FRAS1-related extracellular matrix 2b (frem2b) in Danio rerio

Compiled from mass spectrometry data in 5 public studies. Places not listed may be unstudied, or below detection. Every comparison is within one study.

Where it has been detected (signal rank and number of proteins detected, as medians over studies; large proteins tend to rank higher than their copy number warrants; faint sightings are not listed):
larval trunk	#2000 of 5700 (1 study)
larva	#2500 of 6000 (1 study)
atrium	#2600 of 5300 (1 study)
embryo	#4400 of 7700 (1 study)

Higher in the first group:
day 28 (late stationary phase) vs day 4 (early exponential phase), in zebrafish PAC2 embryonic cell line cultured cells: 2.5-fold (n=3)